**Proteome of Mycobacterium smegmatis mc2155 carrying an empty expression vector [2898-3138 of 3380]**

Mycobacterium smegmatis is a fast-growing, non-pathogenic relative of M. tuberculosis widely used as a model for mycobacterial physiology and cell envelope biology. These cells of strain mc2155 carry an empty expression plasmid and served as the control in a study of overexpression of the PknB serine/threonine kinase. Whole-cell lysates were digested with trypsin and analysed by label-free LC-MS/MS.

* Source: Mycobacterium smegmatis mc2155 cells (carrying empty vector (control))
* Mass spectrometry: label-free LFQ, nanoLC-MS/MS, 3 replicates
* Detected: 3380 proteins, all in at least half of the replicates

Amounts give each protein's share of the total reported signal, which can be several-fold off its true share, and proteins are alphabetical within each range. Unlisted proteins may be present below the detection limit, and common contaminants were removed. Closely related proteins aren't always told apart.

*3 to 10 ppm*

| Gene name | Accession | Name |
| --- | --- | --- |
| aac | P94968 | Aminoglycoside 2'-N-acetyltransferase |
| aroQ | I7FHV1 | 3-dehydroquinate dehydratase |
| bioD | A0QX66 | ATP-dependent dethiobiotin synthetase BioD |
| bsaP | A0QX71 | Biotin synthase auxiliary protein |
| cadI | I7F7R8 | Putative glyoxalase/bleomycin resistance or cadmium-induced protein CadI |
| ctaB | A0QWY2 | Protoheme IX farnesyltransferase |
| cyp124 | I7FY76 | Cytochrome P450-terp |
| cyp130 | I7FJ56 | Cytochrome P450 CYP130 |
| devS | I7FNM4 | Two component sensor histidine kinase Devs |
| eat | A0QSP5 | Ethanolamine permease |
| echA4 | I7FG23 | Enoyl-CoA hydratase EchA4 |
| espE | A0QNI5 | ESX-1 secretion-associated protein EspE |
| fadE13 | I7FKE1 | Acyl-CoA dehydrogenase FadE13 |
| fdhD | I7GDW9 | Sulfur carrier protein FdhD |
| galTa | I7FMX0 | Galactose-1-phosphate uridylyltransferase |
| glpD1 | I7FPP6 | Glycerol-3-phosphate dehydrogenase |
| ipdE2 | A0R502 | Acyl-CoA dehydrogenase IpdE2 |
| kstR2 | A0R4Z6 | HTH-type transcriptional repressor KstR2 |
| lerI | A0R756 | L-erythrulose-1-phosphate isomerase |
| lfrR | A0R5K4 | HTH-type transcriptional repressor LfrR |
| ligB | A0QUP1 | DNA ligase B |
| lon | I7GBP3 | Lon protease |
| mbtM | A0QUA1 | Medium/long-chain-fatty-acid--[acyl-carrier-protein] ligase MbtM |
| mbtN | I7FZF6 | Acyl-CoA dehydrogenase FadE14 |
| MSMEG_0079 | A0QNK7 | Transmembrane protein |
| MSMEG_0111 | A0QNN9 | Putative magnesium transport protein |
| MSMEG_0340 | A0QPB5 | Enoyl-CoA hydratase/isomerase family protein |
| MSMEG_0866 | A0QQT2 | DNA or RNA helicase of superfamily protein II |
| MSMEG_0949 | A0QR14 | HAD-superfamily protein subfamily protein IB hydrolase, TIGR01490 |
| MSMEG_0982 | A0QR46 | Immunogenic protein |
| MSMEG_1111 | A0QRG7 | Thioredoxin-like fold domain-containing protein |
| MSMEG_1120 | A0QRH6 | Nitrilase/cyanide hydratase and apolipoprotein N-acyltransferase |
| MSMEG_1194 | A0QRP8 | Uncharacterized protein |
| MSMEG_1262 | A0QRW5 | Uncharacterized protein |
| MSMEG_1264 | A0QRW7 | Prophage Lp1 protein 5 |
| MSMEG_1315 | A0QS16 | Transporter, small conductance mechanosensitive ion channel (MscS) family protein |
| MSMEG_1330 | A0QS32 | MarR-family protein transcriptional regulator |
| MSMEG_1381 | A0QS79 | MmpS5 protein |
| MSMEG_1391 | A0QS89 | Transcriptional regulator, LysR family protein |
| MSMEG_1481 | A0QSH5 | Putative S-adenosyl-L-methionine-dependent methyltransferase MSMEG_1481/MSMEI_1445 |
| MSMEG_1542 | A0QSN6 | Transcriptional regulator |
| MSMEG_1767 | A0QTA1 | Transmembrane protein |
| MSMEG_1826 | A0QTF9 | dTDP-RhA:a-D-GlcNAc-diphosphoryl polyprenol, a-3-L-rhamnosyl transferase |
| MSMEG_2472 | A0QV74 | AsnC-family protein transcriptional regulator |
| MSMEG_2542 | A0QVE2 | Integral membrane protein DUF6 |
| MSMEG_2642 | A0QVP1 | DUF2277 domain-containing protein |
| MSMEG_2790 | A0QW33 | Exported alanine and valine rich protein |
| MSMEG_3120 | A0QWZ7 | Probable alpha-(1->6)-mannopyranosyltransferase MSMEG_3120/MSMEI_3041 |
| MSMEG_3168 | A0QX45 | PhenolpthIocerol synthesis type-i polyketide synthase ppse |
| MSMEG_3570 | A0QY85 | Integral membrane bound transporter domain-containing protein |
| MSMEG_3578 | A0QY93 | Putative cyclase |
| MSMEG_3644 | A0QYF9 | Transcriptional regulator, MerR family protein |
| MSMEG_3684 | A0QYJ9 | Nuclear transport factor 2 (NTF2) domain family protein |
| MSMEG_3935 | A0QZ86 | Sigma 54 modulation/S30EA ribosomal protein C-terminal domain-containing protein |
| MSMEG_4024 | A0QZH2 | Transcriptional regulator, TetR family protein |
| MSMEG_4247 | A0R036 | Polyprenol-phosphate-mannose-dependent alpha-(1-2)-phosphatidylinositol mannoside mannosyltransferase |
| MSMEG_4392 | A0R0H9 | Organophopsphate acid anhydrase |
| MSMEG_4771 | A0R1J0 | VirB8 protein |
| MSMEG_4811 | A0R1M9 | Uncharacterized protein |
| MSMEG_4933 | A0R1Z8 | DUF2550 family protein |
| MSMEG_5111 | A0R2H1 | Haemophore haem-binding domain-containing protein |
| MSMEG_5217 | A0R2S5 | Uncharacterized protein |
| MSMEG_5395 | A0R398 | Sensor protein KdpD |
| MSMEG_5542 | A0R3P1 | Transcriptional regulator, HTH_3 family protein |
| MSMEG_5668 | A0R414 | Putative transcriptional regulator |
| MSMEG_5699 | A0R444 | ThiS family protein |
| MSMEG_6030 | A0R516 | Cytochrome p450 |
| MSMEG_6040 | A0R526 | Secreted protein |
| MSMEG_6135 | A0R5B8 | Uncharacterized protein |
| MSMEG_6281 | A0R5R2 | N-acetylmuramoyl-L-alanine amidase |
| MSMEG_6356 | A0R5Y3 | Probable transcriptional regulator, AraC family protein, putative |
| MSMEG_6800 | A0R769 | Phosphoribulokinase/uridine kinase |
| MSMEG_6869 | A0R7D4 | Regulatory protein |
| MSMEI_0049 | I7G148 | DUF8017 domain-containing protein |
| MSMEI_0054 | I7G151 | Transposase |
| MSMEI_0136 | I7FVM5 | MCE-family protein MCE1f |
| MSMEI_0139 | I7F4R4 | Mammalian cell entry protein |
| MSMEI_0199 | I7F4Y1 | MarR-family transcriptional regulator |
| MSMEI_0202 | I7FCP7 | Barstar (barnase inhibitor) domain-containing protein |
| MSMEI_0216 | I7FVT3 | TIGR04338 family metallohydrolase |
| MSMEI_0242 | I7FCT7 | Conserved transmembrane protein |
| MSMEI_0304 | I7F585 | Glycosyltransferase |
| MSMEI_0336 | I7FW48 | Transcriptional regulator, TetR family |
| MSMEI_0451 | I7FWG0 | Transcriptional regulator, TetR family |
| MSMEI_0459 | I7F5R7 | Mesocentin |
| MSMEI_0548 | I7G3I2 | Conserved integral membrane protein |
| MSMEI_0570 | I7G221 | Anti-sigma-factor antagonist |
| MSMEI_0573 | I7G3K2 | L-rhamnose isomerase |
| MSMEI_0574 | I7F633 | Rhamnulose-1-phosphate aldolase/alcohol dehydrogenase |
| MSMEI_0615 | I7G241 | Sulfatase |
| MSMEI_0646 | I7FWS0 | TetR-family transcriptional regulator |
| MSMEI_0711 | I7G292 | Uncharacterized protein |
| MSMEI_0715 | I7F6H8 | Adenylate cyclase |
| MSMEI_0722 | I7FWW6 | Uncharacterized protein |
| MSMEI_0863 | I7FEM7 | Glyoxalase/bleomycin resistance protein/dioxygenase |
| MSMEI_0919 | I7G4G4 | DAGKc domain-containing protein |
| MSMEI_0941 | I7G2T3 | Peptidase |
| MSMEI_0965 | I7F7A2 | 2-nitropropane dioxygenase NPD |
| MSMEI_0993 | I7FF35 | Glyoxalase/bleomycin resistance protein/dioxygenase |
| MSMEI_1034 | I7G4P8 | Glyoxalase/bleomycin resistance protein/dioxygenase |
| MSMEI_1085 | I7F7L5 | GntR family transcriptional regulator |
| MSMEI_1126 | I7G4X3 | Aldehyde dehydrogenase |
| MSMEI_1164 | I7F7T6 | Uncharacterized protein |
| MSMEI_1166 | I7FXQ2 | Conserved integral membrane protein |
| MSMEI_1177 | I7FFL3 | Fatty acid desaturase |
| MSMEI_1211 | I7FXT2 | DNA phosphorothioation-associated methyltransferase |
| MSMEI_1277 | I7FFW3 | SseB protein N-terminal domain-containing protein |
| MSMEI_1285 | I7G3L8 | ErfK/YbiS/YcfS/YnhG family protein |
| MSMEI_1330 | I7FG04 | LacI-family transcriptional regulator |
| MSMEI_1339 | I7FY15 | Fructose-1-phosphate kinase and related fructose-6-phosphate kinase (PfkB) (1-phosphofructokinase protein) |
| MSMEI_1346 | I7G5D7 | (S)-ureidoglycine aminohydrolase cupin domain-containing protein |
| MSMEI_1356 | I7G5E9 | Conserved transmembrane protein |
| MSMEI_1385 | I7FG95 | Transcriptional regulator, TetR family |
| MSMEI_1411 | I7G5N2 | MerR-family transcriptional regulator |
| MSMEI_1569 | I7FYG9 | Kojibiose phosphorylase |
| MSMEI_1686 | I7FH45 | Transposase |
| MSMEI_1690 | I7FYP8 | Putative IS630 family ISPsy1-like transposase |
| MSMEI_1701 | I7FH63 | TetR-family transcriptional regulator |
| MSMEI_1774 | I7G4Z5 | Membrane-flanked domain protein |
| MSMEI_1856 | I7FHP3 | Acetyl-CoA acetyltransferase |
| MSMEI_1870 | I7FZ22 | Mandelate racemase/muconate lactonizing protein |
| MSMEI_1923 | I7G6Y8 | Transcriptional regulator, TetR family |
| MSMEI_1935 | I7G5F5 | Antibiotic biosynthesis monooxygenase |
| MSMEI_1956 | I7FZ86 | SnoaL-like domain-containing protein |
| MSMEI_1960 | I7G5H5 | Xylose isomerase-like TIM barrel |
| MSMEI_1998 | I7G739 | Major facilitator superfamily MFS_1 |
| MSMEI_2019 | I7FAB1 | Response regulator receiver protein |
| MSMEI_2104 | I7G7D5 | NmrA-like protein |
| MSMEI_2140 | I7FAM1 | MerR-family transcriptional regulator |
| MSMEI_2142 | I7FZJ6 | TetR-family transcriptional regulator |
| MSMEI_2152 | I7FZK3 | Short-chain dehydrogenase/reductase SDR |
| MSMEI_2370 | I7FJ90 | Amidohydrolase |
| MSMEI_2383 | I7G6M0 | Dienelactone hydrolase |
| MSMEI_2404 | I7G044 | Amidohydrolase |
| MSMEI_2430 | I7FJI8 | Decarboxylase |
| MSMEI_2433 | I7G6Q7 | Transcriptional regulator, GntR family |
| MSMEI_2436 | I7G8L0 | D-isomer specific 2-hydroxyacid dehydrogenase NAD-binding protein |
| MSMEI_2660 | I7FK48 | Glutamate binding periplasmic protein |
| MSMEI_2725 | I7FKA9 | GntR family transcriptional regulator |
| MSMEI_2775 | I7G9N2 | Transcriptional regulator, HxlR family |
| MSMEI_2794 | I7FKI3 | Transcriptional regulator, PadR family |
| MSMEI_3035 | I7GAI3 | Photosystem I assembly BtpA |
| MSMEI_3037 | I7G8H2 | DeoR-family transcriptional regulator |
| MSMEI_3141 | I7FDL7 | TM2 domain containing protein+B7201 |
| MSMEI_3157 | I7G8V1 | Putative signal transduction histidine kinase |
| MSMEI_3200 | I7FLQ8 | Isocitrate dehydrogenase, NAD-dependent |
| MSMEI_3216 | I7GAX5 | Short-chain dehydrogenase/reductase SDR |
| MSMEI_3243 | I7G943 | Uncharacterized protein |
| MSMEI_3267 | I7FDZ3 | Nitrilase/cyanide hydratase and apolipoprotein N-acyltransferase |
| MSMEI_3292 | I7FE22 | Transcriptional regulator, ArsR family |
| MSMEI_3315 | I7FM30 | Short-chain dehydrogenase/reductase SDR |
| MSMEI_3346 | I7GB87 | Transcriptional regulatory repressor protein (Tetr-family) Ethr |
| MSMEI_3368 | I7G9J7 | DNA-binding protein |
| MSMEI_3390 | I7FMD8 | GTP cyclohydrolase |
| MSMEI_3439 | I7G316 | 2-nitropropane dioxygenase NPD |
| MSMEI_3445 | I7FMJ1 | Transcriptional regulator, XRE family |
| MSMEI_3481 | I7GBN1 | Carboxymuconolactone decarboxylase |
| MSMEI_3486 | I7GBN5 | Enoyl-CoA hydratase/isomerase |
| MSMEI_3489 | I7G349 | Thioesterase superfamily |
| MSMEI_3522 | I7FET9 | DeoR (Transcriptional regulator) |
| MSMEI_3565 | I7FMT6 | Membrane associated protein |
| MSMEI_3621 | I7GBY9 | Cytochrome B561 |
| MSMEI_3699 | I7FN75 | D-Aminoacylase |
| MSMEI_3713 | I7G3M8 | Tetratricopeptide TPR_4 |
| MSMEI_3818 | I7GAU0 | RecB family protein exonuclease |
| MSMEI_3828 | I7GAU8 | Uncharacterized protein |
| MSMEI_3849 | I7G3Y8 | UspA |
| MSMEI_3921 | I7GCP3 | Amidase, hydantoinase/carbamoylase |
| MSMEI_3936 | I7GCQ4 | Zinc-binding alcohol dehydrogenase |
| MSMEI_3961 | I7GCS6 | Haloacid dehalogenase, type II |
| MSMEI_3970 | I7FP02 | Zinc-containing alcohol dehydrogenase superfamily |
| MSMEI_3977 | I7FGA6 | Acyl-CoA dehydrogenase |
| MSMEI_4020 | I7FP45 | Enoyl-CoA hydratase |
| MSMEI_4080 | I7FP97 | FAD-dependent pyridine nucleotide-disulfide oxidoreductase |
| MSMEI_4128 | I7FGN7 | Cell division protein FtsW |
| MSMEI_4137 | I7GD44 | Conserved transmembrane protein |
| MSMEI_4209 | I7GBU5 | SURF1-like protein |
| MSMEI_4236 | I7G4Y2 | DUF3145 domain-containing protein |
| MSMEI_4286 | I7G526 | Coenzyme F420-dependent N5,N10-methylene tetrahydromethanopterin reductase-like flavin-dependent oxidoreductase |
| MSMEI_4432 | I7GCH3 | Methyltransferase type 12 |
| MSMEI_4474 | I7FQE0 | ABC-type transporter substrate-binding protein |
| MSMEI_4533 | I7G5Q7 | Xylose isomerase-like TIM barrel |
| MSMEI_4560 | I7G5S8 | Mycobacterium membrane protein |
| MSMEI_4562 | I7GDX4 | Esterase/lipase LipP |
| MSMEI_4580 | I7G5U5 | Uncharacterized protein |
| MSMEI_4624 | I7GE13 | UDP-glycosyltransferase |
| MSMEI_4627 | I7G5Y3 | CalU12 protein |
| MSMEI_4639 | I7FQQ4 | Spermidine/putrescine ABC transporter ATPase subunit |
| MSMEI_4640 | I7GE24 | ABC transporter, periplasmic substrate-binding protein |
| MSMEI_4731 | I7FII0 | Cytochrome P450 105Q4 Cyp105Q4 |
| MSMEI_4839 | I7FR83 | CalU12 protein |
| MSMEI_4868 | I7G6I8 | Oligopeptide-transport integral membrane protein ABC transporter OppB |
| MSMEI_5025 | I7GEV4 | Two-component system sensor kinase |
| MSMEI_5032 | I7GDM1 | Integral membrane protein |
| MSMEI_5043 | I7G6Z8 | Transcriptional regulator, TetR family |
| MSMEI_5174 | I7FS09 | ABC transporter, ATP-binding protein |
| MSMEI_5230 | I7GF90 | Peptidase |
| MSMEI_5254 | I7G7J8 | Short-chain dehydrogenase/reductase SDR |
| MSMEI_5262 | I7FK56 | Radical SAM |
| MSMEI_5287 | I7GFB6 | non-specific serine/threonine protein kinase |
| MSMEI_5293 | I7FK86 | FAD-dependent pyridine nucleotide-disulfide oxidoreductase |
| MSMEI_5369 | I7FKH8 | Acetyl-CoA acetyltransferase |
| MSMEI_5427 | I7FSR4 | Fructokinase, PfkB |
| MSMEI_5435 | I7GEH9 | Short-chain dehydrogenase/reductase SDR |
| MSMEI_5500 | I7FKX6 | AMP-dependent synthetase and ligase |
| MSMEI_5528 | I7FSY6 | Glyoxalase/bleomycin resistance protein/dioxygenase |
| MSMEI_5585 | I7FL49 | Zinc finger, UBP-type |
| MSMEI_5665 | I7FLC2 | Transmembrane protein |
| MSMEI_5668 | I7FT97 | Thiamine pyrophosphate enzyme-like TPP binding region |
| MSMEI_5742 | I7GF30 | Conserved hypothetical integral membrane protein Yrbe4a |
| MSMEI_5764 | I7FTJ6 | Lipoprotein LpqN |
| MSMEI_5810 | I7FTP4 | Spore protein YkvP/CgeB glycosyl transferase-like domain-containing protein |
| MSMEI_5866 | I7GFZ4 | 3-hydroxybutyrate dehydrogenase |
| MSMEI_5949 | I7GA29 | Alcohol dehydrogenase GroES-like protein |
| MSMEI_6035 | I7GA98 | Putative beta-lactamase |
| MSMEI_6114 | I7FMK6 | Metallo-beta-lactamase-like protein |
| MSMEI_6125 | I7FML6 | DNA-binding protein |
| MSMEI_6131 | I7GFL9 | Alcohol dehydrogenase, zinc-containing |
| MSMEI_6136 | I7GFM1 | DNA primase small subunit |
| MSMEI_6178 | I7GAL9 | Phosphoesterase |
| MSMEI_6227 | I7FUR4 | DUF732 domain-containing protein |
| MSMEI_6328 | I7GGH7 | Transmembrane protein |
| MSMEI_6384 | I7FNE3 | Nonspecific lipid-transfer protein |
| MSMEI_6427 | I7FVB3 | PadR-like family transcriptional regulator |
| MSMEI_6428 | I7GGK3 | Transcriptional regulator, TetR family |
| MSMEI_6539 | I7FNW0 | ER-bound oxygenase mpaB/mpaB'/Rubber oxygenase catalytic domain-containing protein |
| MSMEI_6544 | I7FNW3 | Amino acid permease-associated region |
| MSMEI_6547 | I7FVL5 | Transcriptional regulator, XRE family |
| MSMEI_6566 | I7GBK0 | ABC transporter related protein |
| MSMEI_6596 | I7GBM6 | Secreted protein |
| MSMEI_6647 | I7FVT5 | Transcriptional regulator, HxlR family |
| MSMEI_6679 | I7FP91 | TetR family transcriptional regulator |
| MSMEI_6723 | I7GGS1 | GntR family transcriptional regulator |
| MSMEI_6733 | I7GGS3 | Conserved integral membrane protein |
| pgsA | Q9F7Y9 | Phosphatidylinositol phosphate synthase |
| phd | A0QRX9 | Antitoxin Phd |
| pntAa | I7F4S5 | NAD(P) transhydrogenase alpha subunit |
| rfbD | I7GFP5 | O-antigen/lipopolysaccharide ABC transporter permease protein RfbD |
| rocD | A0QSA8 | Ornithine--oxo-acid transaminase |
| rpfA | I7GFM8 | Transglycosylase domain protein |
| xerC | A0QVB4 | Tyrosine recombinase XerC |